Title: TCDM_04036 Uncharacterized protein in Trypanosoma cruzi

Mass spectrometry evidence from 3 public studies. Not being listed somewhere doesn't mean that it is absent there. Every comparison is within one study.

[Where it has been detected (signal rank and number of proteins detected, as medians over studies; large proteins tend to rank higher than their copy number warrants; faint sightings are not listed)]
- cultured cells	#1200 of 2800 (2 studies, 760 to 1600)

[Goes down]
- Trypanosoma cruzi Sylvio X10 metacyclic trypomastigotes purified from culture vs Trypanosoma cruzi Sylvio X10 epimastigotes from axenic culture; metacyclic trypomastigotes vs epimastigotes: 1.6-fold (n=4)
- Trypanosoma cruzi Sylvio X10 cell culture-derived trypomastigotes from infected H9-C2 cardiomyocyte cultures vs Trypanosoma cruzi Sylvio X10 epimastigotes from axenic culture; cell-derived trypomastigotes vs epimastigotes: 1.6-fold (n=4)